PCSK5 – Proprotein convertase subtilisin/kexin type 5, Homo sapiens

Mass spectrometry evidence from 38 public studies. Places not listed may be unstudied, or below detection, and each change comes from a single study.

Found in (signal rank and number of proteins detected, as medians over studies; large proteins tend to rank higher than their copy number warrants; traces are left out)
lens capsule | rank 170 of 680 (2 studies, 140 to 200)
anterior lens capsule | rank 2100 of 5500 (1 study)
midbrain organoids | rank 3500 of 6300 (1 study)
organotypic epidermis | rank 4000 of 6700 (1 study)
intestinal organoid monolayers (Homo sapiens with microbial community) | rank 4000 of 6300 (1 study)
colon organoids | rank 4700 of 7500 (1 study)
A-498 cells | rank 4700 of 7400 (1 study)
iPSC-derived astrocytes (Homo sapiens with JC polyomavirus) | rank 4900 of 7600 (1 study)
retinal pigment epithelium | rank 5000 of 7100 (1 study)
iPSC-derived cardiomyocytes | rank 6600 of 11000 (1 study)
induced pluripotent stem cells | rank 6700 of 9600 (1 study)

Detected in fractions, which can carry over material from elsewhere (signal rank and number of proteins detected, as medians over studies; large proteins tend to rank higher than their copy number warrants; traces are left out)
iPSC-derived astrocytes, culture medium | rank 230 of 3100 (1 study)
HEK293T cells, culture medium | rank 160 of 1600 (1 study)
HaCaT cells, culture medium | rank 280 of 1200 (2 studies, 280 to 290)
AsPC-1 cells, culture medium | rank 360 of 1300 (1 study)
colorectal cancer organoids, culture medium | rank 590 of 3700 (1 study)
HEK293 cells, culture medium | rank 350 of 1300 (1 study)
SW480 cells, culture medium | rank 1100 of 5100 (1 study)

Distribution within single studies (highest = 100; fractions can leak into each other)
COG-LL-332h cells 100, HPB-ALL cells 58, COG-LL-317 cells 42, COG-LL-319h cells 37, down to Kasumi-9 cells 17
fractions of HEK293T cells: REEP5-positive ER membrane vesicles 100, microsomes 16, whole 5

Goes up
CHIR99021 plus IFN-gamma vs untreated, in concentrated conditioned medium of human bone marrow-derived multipotent stromal cells cultured in serum-free medium: 1.9-fold (n=4)
CHIR99021 plus IFN-gamma vs IFN-gamma alone, in concentrated conditioned medium of human bone marrow-derived multipotent stromal cells cultured in serum-free medium: 1.7-fold (n=4)
alpha variant SARS-CoV-2 (7 days) vs not infected, in human Calu-3 lung adenocarcinoma cells: 1.3-fold (n=3)
day 70 vs day 0 of differentiation, in human cerebral organoids derived from stem cells: 2.1-fold (n=4)
day 120 vs day 0 of differentiation, in human cerebral organoids derived from stem cells: 2.8-fold (n=4)
elesclomol with CuCl2 vs vehicle (DMSO), in human HT-1080 fibrosarcoma cells: 1.4-fold (n=3)
day 3 of neuronal differentiation vs undifferentiated iPSCs, in human KOLF2.1J iPSCs differentiated into neurons in culture: quantified only in day 3 (n=5)
day 11 of differentiation vs day 0 iPSCs, in human Ff-I01 iPSCs differentiated into hepatocyte-like cells in 2D culture: 3.5-fold (n=3)
day 13 of differentiation vs day 0 iPSCs, in human Ff-I01 iPSCs differentiated into hepatocyte-like cells in 2D culture: 16-fold (n=3)
day 17 of differentiation vs day 0 iPSCs, in human Ff-I01 iPSCs differentiated into hepatocyte-like cells in 2D culture: 7.5-fold (n=2)
day 21 of differentiation vs day 0 iPSCs, in human Ff-I01 iPSCs differentiated into hepatocyte-like cells in 2D culture: 8-fold (n=3)
apical-out suspension culture vs Matrigel culture, both in differentiation medium for 6 days, in human jejunal enteroids derived from adult stem cells: 9.3-fold (n=4)

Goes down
term vs second trimester gestation, in extracellular vesicles isolated from human amniotic fluid: 2.4-fold (n=6)
TL12-186 (3 µM, 20 h) vs DMSO, in washed human blood platelets incubated in platelet-rich plasma: 1.6-fold (n=3)
SARS-CoV-2 infection (24 h) vs mock, in human Calu-3 cells: 2.1-fold (n=3)
3D bioreactor vs 2D plate culture, exomeres, in conditioned medium of human DiFi colorectal cancer cells: quantified only in Exomere 2D (n=3)
V8 protease (24 h) vs vehicle control, in culture medium of human HaCaT keratinocytes: 4.5-fold (n=5)
day 34 vs day 22 of differentiation, in kidney organoids differentiated from human induced pluripotent stem cells: 2.4-fold (n=3)
palbociclib (7 days) vs DMSO, in serum-free culture medium of human MDA-MB-231 breast cancer cells: 1.8-fold (n=3)
12 h after enzymatic dissociation vs undissociated monolayer, in human induced pluripotent stem cell-derived retinal pigment epithelium monolayers: 2.2-fold (n=3)
48 h after enzymatic dissociation vs undissociated monolayer, in human induced pluripotent stem cell-derived retinal pigment epithelium monolayers: 2.1-fold (n=3)
500 nM decitabine vs untreated, in human SKOV3-IP1 ovarian cancer cells: 5.4-fold (n=3)
temozolomide for 10 days vs untreated, in human U251 glioblastoma cells under continuous temozolomide treatment: 1.7-fold (n=5)
temozolomide for 13 days vs untreated, in human U251 glioblastoma cells under continuous temozolomide treatment: 1.9-fold (n=5)

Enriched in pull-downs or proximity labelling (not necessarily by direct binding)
biotinylated glycoproteins vs non-biotinylated background, TECPR2 mutant cells, in culture medium of human 293T cells: 7-fold (n=4)